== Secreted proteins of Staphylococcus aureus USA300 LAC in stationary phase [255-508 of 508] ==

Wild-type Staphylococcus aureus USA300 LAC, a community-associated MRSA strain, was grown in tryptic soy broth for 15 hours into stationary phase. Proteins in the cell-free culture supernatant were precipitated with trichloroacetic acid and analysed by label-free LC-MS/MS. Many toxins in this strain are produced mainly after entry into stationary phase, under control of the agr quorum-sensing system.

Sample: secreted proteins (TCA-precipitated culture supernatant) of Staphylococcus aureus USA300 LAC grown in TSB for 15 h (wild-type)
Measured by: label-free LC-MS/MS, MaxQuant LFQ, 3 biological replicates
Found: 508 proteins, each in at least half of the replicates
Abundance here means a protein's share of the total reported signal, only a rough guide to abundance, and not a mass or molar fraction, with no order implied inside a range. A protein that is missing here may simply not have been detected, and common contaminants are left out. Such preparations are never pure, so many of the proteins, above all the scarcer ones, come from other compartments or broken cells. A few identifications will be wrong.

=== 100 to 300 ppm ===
Gene name,Name
atpA,ATP synthase subunit alpha
crr,"PTS system, glucose-specific IIA component"
ctpA,Probable CtpA-like serine protease
dnaN,Beta sliding clamp
ezrA,Septation ring formation regulator EzrA
fabF,3-oxoacyl-[acyl-carrier-protein] synthase 2
fnbB,Fibronectin-binding protein B
gatB,Aspartyl/glutamyl-tRNA(Asn/Gln) amidotransferase subunit B
glyQS,Glycine--tRNA ligase
greA,Transcription elongation factor GreA
metE,5-methyltetrahydropteroyltriglutamate--homocysteine methyltransferase
modA,"Molybdenum ABC transporter, molybdenum-binding protein ModA"
ndk,Nucleoside diphosphate kinase
odhB,Dihydrolipoyllysine-residue succinyltransferase component of 2-oxoglutarate dehydrogenase complex
panB,3-methyl-2-oxobutanoate hydroxymethyltransferase
pepS,Aminopeptidase PepS
pheT,Phenylalanine--tRNA ligase beta subunit
purF,Amidophosphoribosyltransferase
purM,Phosphoribosylformylglycinamidine cyclo-ligase
purS,Phosphoribosylformylglycinamidine synthase subunit PurS
qoxA,Probable quinol oxidase subunit 2
rnj2,Ribonuclease J 2
rplJ,Large ribosomal subunit protein uL10
rpoC,DNA-directed RNA polymerase subunit beta'
rpsC,Small ribosomal subunit protein uS3
rpsE,Small ribosomal subunit protein uS5
rpsI,Small ribosomal subunit protein uS9
rpsP,Small ribosomal subunit protein bS16
sarR,HTH-type transcriptional regulator SarR
SAUSA300_0079,Putative lipoprotein
SAUSA300_0277,Putative staphyloxanthin biosynthesis protein
SAUSA300_0383,DNA-binding protein
SAUSA300_0655,Probable transcriptional regulatory protein SAUSA300_0655
SAUSA300_0672,"Transcriptional regulator, MarR family"
SAUSA300_0812,Phage capsid protein
SAUSA300_1070,"Acetyltransferase, GNAT family"
SAUSA300_1086,Putative cell-division initiation protein
SAUSA300_1261,Putative glutamyl aminopeptidase
SAUSA300_1787,HIT family protein
SAUSA300_1902,Uncharacterized protein SAUSA300_1902
SAUSA300_2097,NAD(P)-bd_dom domain-containing protein
SAUSA300_2136,"Iron compound ABC transporter, iron compound-binding protein"
SAUSA300_2235,"Iron compound ABC transporter, iron compound-binding protein"
SAUSA300_2403,Putative lipoprotein
SAUSA300_2620,UPF0312 protein SAUSA300_2620
traP,Signal transduction protein TRAP
upp,Uracil phosphoribosyltransferase

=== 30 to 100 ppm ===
Symbol,Description
ald1,Alanine dehydrogenase 1
ald2,Alanine dehydrogenase 2
aldA,Putative aldehyde dehydrogenase AldA
ampA,Cytosol aminopeptidase
asnS,Asparagine--tRNA ligase
atpG,ATP synthase gamma chain
ccpA,Catabolite control protein A
cvfB,Conserved virulence factor B
dat,D-alanine aminotransferase
def,Peptide deformylase
dltA,D-alanine--D-alanyl carrier protein ligase
essD,Type VII secretion system protein EssD
fabD,Malonyl CoA-acyl carrier protein transacylase
fabG,3-oxoacyl-[acyl-carrier-protein] reductase
fabH,Beta-ketoacyl-[acyl-carrier-protein] synthase III
flr,FPRL1 inhibitory protein
fmtB,Truncated FmtB protein
folE2,GTP cyclohydrolase FolE2
fruA,Fructose specific permease
ftsY,Signal recognition particle receptor FtsY
fumC,Fumarate hydratase class II
gatA,Glutamyl-tRNA(Gln) amidotransferase subunit A
gatC,Aspartyl/glutamyl-tRNA(Asn/Gln) amidotransferase subunit C
gcvPA,Probable glycine dehydrogenase (decarboxylating) subunit 1
gcvPB,Probable glycine dehydrogenase (decarboxylating) subunit 2
glmM,Phosphoglucosamine mutase
glmU,Bifunctional protein GlmU
gpsB,Cell cycle protein GpsB
groES,Co-chaperonin GroES
hemB,Delta-aminolevulinic acid dehydratase
hemC,Porphobilinogen deaminase
hprK,HPr kinase/phosphorylase
hutG,Formimidoylglutamase
hutI,Imidazolonepropionase
infB,Translation initiation factor IF-2
ipdC,Indole-3-pyruvate decarboxylase
lytM,Lysostaphin
map,Methionine aminopeptidase
mtlD,Mannitol-1-phosphate 5-dehydrogenase
nagD,Acid sugar phosphatase
nusG,Transcription termination/antitermination protein NusG
pbp2,DD-transpeptidase
pdxT,Pyridoxal 5'-phosphate synthase subunit PdxT
pfkA,ATP-dependent 6-phosphofructokinase
pheS,Phenylalanine--tRNA ligase alpha subunit
proC,Pyrroline-5-carboxylate reductase
prs,Ribose-phosphate pyrophosphokinase
ptsG,PTS system glucose-specific EIICBA component
purC,Phosphoribosylaminoimidazole-succinocarboxamide synthase
purE,N5-carboxyaminoimidazole ribonucleotide mutase
purH,Bifunctional purine biosynthesis protein PurH
purK,N5-carboxyaminoimidazole ribonucleotide synthase
purL,Phosphoribosylformylglycinamidine synthase subunit PurL
purQ,Phosphoribosylformylglycinamidine synthase subunit PurQ
pyrG,CTP synthase
recA,Protein RecA
rnj1,Ribonuclease J 1
rplC,Large ribosomal subunit protein uL3
rplD,Large ribosomal subunit protein uL4
rplF,Large ribosomal subunit protein uL6
rplI,Large ribosomal subunit protein bL9
rplN,Large ribosomal subunit protein uL14
rplO,Large ribosomal subunit protein uL15
rplS,Large ribosomal subunit protein bL19
rplW,Large ribosomal subunit protein uL23
rpmA,Large ribosomal subunit protein bL27
rpmC,50S ribosomal protein L29
rpmE2,Large ribosomal subunit protein bL31B
rpoB,DNA-directed RNA polymerase subunit beta
rpoD,RNA polymerase sigma factor SigA
rpoE,Probable DNA-directed RNA polymerase subunit delta
rpoY,DNA-directed RNA polymerase subunit epsilon
rpoZ,DNA-directed RNA polymerase subunit omega
rpsD,Small ribosomal subunit protein uS4
rpsJ,Small ribosomal subunit protein uS10
rpsL,Small ribosomal subunit protein uS12
rpsU,Small ribosomal subunit protein bS21
rsbW,Serine-protein kinase RsbW
SAUSA300_0114,Staphylococcal accessory regulator
SAUSA300_0136,Cell wall surface anchor family protein
SAUSA300_0146,DNA-binding protein
SAUSA300_0274,Uncharacterized protein
SAUSA300_0419,Uncharacterized lipoprotein SAUSA300_0419
SAUSA300_0420,Cytosolic protein
SAUSA300_0486,Polyribonucleotide nucleotidyltransferase
SAUSA300_0556,SIS domain protein
SAUSA300_0621,Iron-dependent repressor
SAUSA300_0636,"Dihydroxyacetone kinase, DhaK subunit"
SAUSA300_0789,Putative thioredoxin
SAUSA300_0790,Putative arsenate reductase
SAUSA300_0822,Iron-sulfur cluster assembly SufBD family protein SAUSA300_0822
SAUSA300_0844,Type II NADH:quinone oxidoreductase
SAUSA300_1006,UPF0637 protein SAUSA300_1006
SAUSA300_1056,Staphylococcal complement inhibitor
SAUSA300_1304,VOC domain-containing protein
SAUSA300_1440,Uncharacterized protein
SAUSA300_1460,"Peptidase, M20/M25/M40 family"
SAUSA300_1478,Putative lipoprotein
SAUSA300_1582,UPF0337 protein SAUSA300_1582
SAUSA300_1624,MutT/nudix family protein
SAUSA300_1648,Malate dehydrogenase (oxaloacetate-decarboxylating)
SAUSA300_1665,GAF domain-containing protein
SAUSA300_1669,"Aminotransferase, class V"
SAUSA300_1690,Putative thioredoxin
SAUSA300_1691,Glutamyl-aminopeptidase
SAUSA300_1698,YtxH domain-containing protein
SAUSA300_1788,YtxH domain-containing protein
SAUSA300_1863,YtxH domain-containing protein
SAUSA300_1894,Nicotinate phosphoribosyltransferase
SAUSA300_1904,Uncharacterized protein
SAUSA300_2112,YbbR-like domain-containing protein
SAUSA300_2147,"Alcohol dehydrogenase, zinc-containing"
SAUSA300_2148,Alpha/beta hydrolase
SAUSA300_2236,Acyl-CoA dehydrogenase
SAUSA300_2258,Putative formate dehydrogenase SAUSA300_2258
SAUSA300_2259,Putative transcriptional regulator
SAUSA300_2327,Putative_PNPOx domain-containing protein
SAUSA300_2328,DUF4889 domain-containing protein
SAUSA300_2378,Uncharacterized protein
SAUSA300_2400,Glutamyl-aminopeptidase
SAUSA300_2418,CMD domain-containing protein
SAUSA300_2447,DUF2188 domain-containing protein
SAUSA300_2462,Putative NAD(P)H nitroreductase SAUSA300_2462
SAUSA300_2517,Amidohydrolase family protein
SAUSA300_2580,Isochorismatase family protein
scdA,Iron-sulfur cluster repair protein ScdA
sdrH,"Serine-aspartate repeat family protein, SdrH"
splD,Serine protease SplD
srrA,"Staphylococcal respiratory response protein, SrrA"
ssaA,Secretory antigen SsaA
ssb,Single-stranded DNA-binding protein
sufC,FeS assembly ATPase SufC
sufD,FeS assembly protein SufD
tyrS,Tyrosine--tRNA ligase
xpt,Xanthine phosphoribosyltransferase

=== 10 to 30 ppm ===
Gene name,Protein name
accB,Biotin carboxyl carrier protein of acetyl-CoA carboxylase
alaS,Alanine--tRNA ligase
aldA2,Aldehyde dehydrogenase
dnaJ,Chaperone protein DnaJ
dtd,D-aminoacyl-tRNA deacylase
epiP,Leader peptide-processing serine protease
floA,Flotillin-like protein FloA
ftsA,Cell division protein FtsA
gmk,Guanylate kinase
hisS,Histidine--tRNA ligase
hslU,ATP-dependent protease ATPase subunit HslU
infA,Translation initiation factor IF-1
lipA,Lipoyl synthase
luxS,S-ribosylhomocysteine lyase
moaB,Molybdenum cofactor biosynthesis protein B
mreC,Cell shape-determining protein MreC
murA,UDP-N-acetylglucosamine 1-carboxyvinyltransferase
nadE,NH(3)-dependent NAD(+) synthetase
nusA,Transcription termination/antitermination protein NusA
pbpA,Penicillin-binding protein 1
pepT,Peptidase T
plsX,Phosphate acyltransferase
pnbA,Carboxylic ester hydrolase
prfA,Peptide chain release factor 1
pyrE,Orotate phosphoribosyltransferase
rplR,Large ribosomal subunit protein uL18
rpsS,Small ribosomal subunit protein uS19
SAUSA300_0105,"Peptidase, M20/M25/M40 family"
SAUSA300_0172,Uncharacterized protein
SAUSA300_0343,"Acetyltransferase, GNAT family"
SAUSA300_0355,Probable acetyl-CoA acyltransferase
SAUSA300_0407,Exotoxin
SAUSA300_0460,Protein from nitrogen regulatory protein P-II (GLNB) family
SAUSA300_0552,Bacillithiol biosynthesis deacetylase BshB2
SAUSA300_0601,"Hydrolase, alpha/beta hydrolase fold family"
SAUSA300_0664,Uncharacterized protein
SAUSA300_0786,Organic hydroperoxide resistance protein-like
SAUSA300_0839,NifU domain-containing protein
SAUSA300_0912,Enoyl-[acyl-carrier-protein] reductase
SAUSA300_1003,DUF4064 domain-containing protein
SAUSA300_1082,Pyridoxal phosphate homeostasis protein
SAUSA300_1106,Putative lipoprotein
SAUSA300_1118,Alkaline shock protein 23
SAUSA300_1119,Uncharacterized protein SAUSA300_1119
SAUSA300_1238,UPF0291 protein SAUSA300_1238
SAUSA300_1323,Nfu_N domain-containing protein
SAUSA300_1448,"Transcriptional regulator, Fur family"
SAUSA300_1492,Putative lipoprotein
SAUSA300_1728,"Oxidoreductase, aldo/keto reductase family"
SAUSA300_1844,Bacterioferritin comigratory protein
SAUSA300_1884,CamS sex pheromone cAM373
SAUSA300_1899,Isochorismatase domain-containing protein
SAUSA300_1916,Aminotransferase
SAUSA300_1969,"Phi77 ORF011-like protein, phage transcriptional repressor"
SAUSA300_1973,Truncated beta-hemolysin
SAUSA300_2100,Lytic regulatory protein
SAUSA300_2246,bPH_3 domain-containing protein
SAUSA300_2275,"Oxidoreductase, short chain dehydrogenase/reductase family"
SAUSA300_2351,Zn-binding lipoprotein adcA-like protein
SAUSA300_2504,Acyltransferase
SAUSA300_2529,3-dmu-9_3-mt domain-containing protein
sodM,Superoxide dismutase [Mn/Fe] 2
srtA,Sortase
sufS,Probable cysteine desulfurase
tag,DNA-3-methyladenine glycosidase
tdcB,L-threonine dehydratase catabolic TdcB
thrC,Threonine synthase
walR,Transcriptional regulatory protein WalR
yajC,"Preprotein translocase, YajC subunit"

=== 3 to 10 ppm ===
Symbol,Name
SAUSA300_0579,LXG domain-containing protein
SAUSA300_1031,Heme ABC transporter permease
SAUSA300_1976,Probable succinyl-diaminopimelate desuccinylase